Lhfpl4 (LHFPL tetraspan subfamily member 4 protein) in Mus musculus

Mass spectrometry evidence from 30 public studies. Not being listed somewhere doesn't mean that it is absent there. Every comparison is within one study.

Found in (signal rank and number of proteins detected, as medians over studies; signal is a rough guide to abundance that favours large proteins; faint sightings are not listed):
- cortical cultures  #1700 of 4200 (1 study)
- cortical cultures (Mus musculus with Human alphaherpesvirus 1)  #1700 of 4100 (1 study)
- cortex  #2700 of 6700 (1 study)
- hippocampus  #3100 of 6600 (5 studies, 2800 to 4600)
- primary neurons  #3800 of 9200 (1 study)
- striatum  #3100 of 5700 (3 studies, 3000 to 6000)
- hypothalamus  #3800 of 6700 (2 studies, 3300 to 4300)
- brain  #4000 of 6900 (11 studies, middle half 3400 to 4600)
- prefrontal cortex  #4000 of 6400 (1 study)
- cerebral cortex  #4400 of 7600 (2 studies, 4000 to 4900)
- cortical neurons  #4400 of 6500 (2 studies, 4100 to 4700)

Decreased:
- CD3/CD28 activation for 24 h vs non-stimulated, empty vector, in primary CD4+ T cells from mice transduced with an empty vector: 1.5-fold (n=4)
- CD3/CD28 activation for 48 h vs non-stimulated, empty vector, in primary CD4+ T cells from mice transduced with an empty vector: 1.7-fold (n=4)

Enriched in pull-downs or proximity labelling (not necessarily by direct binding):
- PSD95-TurboID in stratum oriens vs control TurboID, in biotinylated proteins captured from hippocampal CA1 of mice: 2.5-fold (n=4)
- anti-α1 IP vs anti-Gria2/3 control IP, in immunoprecipitates from mouse hippocampus extract: quantified only in Hc α1 IP (n=4)
- anti-α5 IP vs anti-Gria2/3 control IP, in immunoprecipitates from mouse hippocampus extract: quantified only in Hc α5 IP (n=4)
- anti-Neuroligin 2 IP vs anti-Gria2/3 control IP, in immunoprecipitates from mouse hippocampus extract: quantified only in Hc Nlgn2 IP (n=4)
- anti-α1 IP vs anti-Gria2/3 control IP, in immunoprecipitates from mouse olfactory bulb extract: quantified only in OB α1 IP (n=4)

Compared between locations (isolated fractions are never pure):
- isolated brain endothelial cells vs full brain tissue, in Mus musculus: quantified only in Full brain (n=4)
- kidney vs brain, in Mus musculus: 7.5-fold lower (n=2)
- liver vs brain, in Mus musculus: 6.3-fold lower (n=2)